Targeted metabolite panel in fasting serum of healthy lean young men

Fasting serum was collected from young healthy lean men who took part in studies of brown adipose tissue, the fat depot that burns energy to make heat during cold exposure. Blood was drawn at both thermoneutral and cold conditions, and those samples are combined here. Metabolites were measured with a targeted flow-injection tandem mass spectrometry kit. The kit covers a fixed panel of amino acids, hexoses, free carnitine and acylcarnitines, lysophosphatidylcholines, phosphatidylcholines and sphingomyelins.

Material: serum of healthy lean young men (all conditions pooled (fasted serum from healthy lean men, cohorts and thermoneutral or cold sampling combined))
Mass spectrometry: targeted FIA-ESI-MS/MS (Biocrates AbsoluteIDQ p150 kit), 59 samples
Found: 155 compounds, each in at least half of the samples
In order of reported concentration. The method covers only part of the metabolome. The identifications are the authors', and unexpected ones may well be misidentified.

1. Hexose
2. Glutamine
3. PC 34:2
4. Glycine
5. Proline
6. Valine
7. PC 36:2
8. PC 36:4
9. PC 34:1
10. Serine
11. Threonine
12. PC 36:3
13. LPC 16:0
14. Arginine
15. SM 16:0;O2
16. Tryptophan
17. PC 38:4
18. Histidine
19. Ornithine
20. Tyrosine
21. PC 38:6
22. Phenylalanine
23. SM with a 24:1 acyl chain
24. Carnitine
25. PC 38:5
26. LPC 18:2
27. PC 38:3
28. PC 36:1
29. Methionine
30. LPC 18:0
31. LPC 18:1
32. PC 36:5
33. PC 40:6
34. SM with a 24:0 acyl chain
35. SM with a 18:0 acyl chain
36. PC O-38:5
37. PC O-36:4
38. SM with a 16:1 acyl chain
39. PC 34:3
40. PC 32:0
41. PC O-36:2
42. PC O-36:5
43. PC 32:1
44. PC O-38:4
45. SM 22:1;O3
46. PC 40:5
47. PC O-34:2
48. PC O-34:1
49. SM with a 18:1 acyl chain
50. SM 22:2;O3
51. LPC 20:4
52. PC O-34:3
53. PC O-36:3
54. PC O-38:6
55. CAR 2:0
56. PC O-36:1
57. SM 14:1;O3
58. PC O-40:0
59. LPC 14:0
60. PC O-40:6
61. PC 32:2
62. PC O-40:5
63. PC 40:4
64. PC O-38:3
65. PC 30:0
66. LPC 16:1
67. PC 38:0
68. LPC 20:3
69. PC O-32:1
70. SM 16:0;O3
71. PC O-40:4
72. PC O-42:5
73. PC 36:0
74. PC 28:1
75. PC O-38:0
76. PC O-38:2
77. PC 34:4
78. PC O-44:5
79. LPC 17:0
80. PC O-40:1
81. PC O-40:2
82. PC O-34:0
83. PC 38:1
84. PC O-44:6
85. SM 24:1;O3
86. PC 26:0
87. PC O-36:0
88. PC O-42:4
89. PC 36:6
90. PC O-40:3
91. PC O-42:3
92. PC O-32:2
93. PC O-42:0
94. PC 40:3
95. PC 42:6
96. PC O-42:2
97. LPC 28:1
98. LPC 26:0
99. LPC 28:0
100. PC 40:1
101. PC 42:0
102. PC O-42:1
103. PC 32:3
104. SM with a 20:2 acyl chain
105. PC O-44:4
106. PC 40:2
107. CAR 3:0
108. PC 42:5
109. SM with a 26:1 acyl chain
110. LPC 24:0
111. PC O-30:0
112. LPC 26:1
113. PC 42:1
114. PC O-30:1
115. PC O-38:1	seen in 37 of 59
116. PC 42:2
117. SM with a 22:3 acyl chain	seen in 46 of 59
118. CAR 10:0
119. CAR 5:0
120. CAR 4:0
121. CAR 18:1
122. PC 42:4
123. SM with a 26:0 acyl chain
124. PC 24:0
125. PC 30:2	seen in 53 of 59
126. CAR 8:0
127. PC O-44:3
128. CAR 10:1
129. PC O-30:2
130. CAR 16:0
131. CAR 8:1
132. CAR 12:0;O2
133. CAR 14:1
134. CAR 12:1
135. CAR 12:0
136. CAR 16:1
137. CAR 18:0
138. CAR 14:0
139. Tiglylcarnitine
140. Pimelylcarnitine
141. CAR 10:2
142. Hexenoylcarnitine
143. Butenylcarnitine
144. CAR 9:0
145. CAR 14:2
146. Glutaconylcarnitine
147. Hydroxypropionylcarnitine
148. LPC 6:0	seen in 56 of 59
149. Propenylcarnitine
150. Hydroxytetradecenoylcarnitine
151. Hydroxyhexadecadienylcarnitine
152. Hydroxyoctadecenoylcarnitine
153. Hydroxytetradecadienylcarnitine
154. Hydroxyhexadecenoylcarnitine
155. CAR 16:0;OH	seen in 58 of 59

Hexose, which in serum is mostly glucose, ranks first, and glutamine is the leading amino acid, as expected for fasting human serum. Among the lipids, PC 34:2 and PC 36:2 lead, and LPC 16:0 and SM 16:0 are the most prominent lysophospholipid and sphingomyelin. Free carnitine and acetylcarnitine lead the carnitine species, while most long-chain and hydroxylated acylcarnitines rank near the bottom. Only the kit's predefined analytes were measured, so the ranking covers only this panel.